Probable pre-mRNA-splicing factor ATP-dependent RNA helicase DEAH5 (At3g26560) in Arabidopsis thaliana

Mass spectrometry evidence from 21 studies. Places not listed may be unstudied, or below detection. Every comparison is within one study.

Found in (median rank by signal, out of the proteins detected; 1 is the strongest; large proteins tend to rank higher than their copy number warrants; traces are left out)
  cultured cells — #2100 of 5100 (2 studies, 2000 to 2200)
  cell suspension culture — #2000 of 4800 (1 study)
  seed — #2900 of 7800 (1 study)
  root — #2800 of 6600 (5 studies, 2200 to 3500)
  leaf — #2300 of 4300 (1 study)
  whole plant — #3400 of 8500 (2 studies, 3300 to 3500)
  mature pollen — #2500 of 3700 (1 study)
  seedling — #3200 of 5400 (9 studies, middle half 2500 to 3700)

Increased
  phosphate vs phosphate-starved [Arabidopsis thaliana suspension cell cultures]: 1.8-fold (n=4)
  phosphate vs phosphite [Arabidopsis thaliana suspension cell cultures]: 1.5-fold (n=4)
  72 h white light vs 0 h (etiolated) [whole seedlings of Arabidopsis thaliana Col-0 grown 3 days in the dark]: 1.5-fold (n=3)
  96 h white light vs 0 h (etiolated) [whole seedlings of Arabidopsis thaliana Col-0 grown 3 days in the dark]: 1.7-fold (n=3)

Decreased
  nitrogen starvation vs control with nitrogen [Arabidopsis thaliana Col-0 plants]: 1.8-fold (n=4)
  nitrogen starvation vs control with nitrogen, in atg7 knockout [Arabidopsis thaliana plants]: 5-fold (n=4)
  nitrogen starvation vs control with nitrogen, in atg8 nine-gene mutant [Arabidopsis thaliana plants]: 3-fold (n=4)